## Equus caballus Aldehyde dehydrogenase 1 family member A3 (ALDH1A3)

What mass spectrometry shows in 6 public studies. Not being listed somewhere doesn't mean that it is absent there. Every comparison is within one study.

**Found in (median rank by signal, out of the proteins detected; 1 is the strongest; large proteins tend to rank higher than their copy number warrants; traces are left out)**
- right ventricle	no. 600 of 4600 (1 study)
- left ventricle	no. 590 of 3600 (2 studies, 590 to 600)
- myofibroblasts	no. 690 of 3200 (1 study)
- dental pulp	no. 450 of 880 (1 study)
- left atrium	no. 1100 of 3100 (3 studies, 1000 to 1200)
- right atrium	no. 1300 of 3900 (2 studies, 1200 to 1300)
- deep digital flexor tendon	no. 2400 of 3900 (1 study)
- superficial digital flexor tendon	no. 2600 of 4600 (1 study)